== Cytochrome C (BP3650), Bordetella pertussis ==

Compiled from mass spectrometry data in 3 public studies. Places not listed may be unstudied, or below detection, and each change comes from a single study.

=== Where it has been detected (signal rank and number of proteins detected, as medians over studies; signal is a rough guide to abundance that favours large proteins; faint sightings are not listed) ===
* cultured cells; #740 of 1400 (3 studies, 480 to 840)

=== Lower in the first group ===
* Bordetella pertussis Tohama I cultured in Steiner-Scholte medium | iron-depleted vs iron-replete medium, wild type | quantified only in WT iron-replete (n=4)
* Bordetella pertussis Tohama I cultured in Steiner-Scholte medium | iron-depleted vs iron-replete medium, hfq mutant | quantified only in hfq mutant iron-replete (n=4)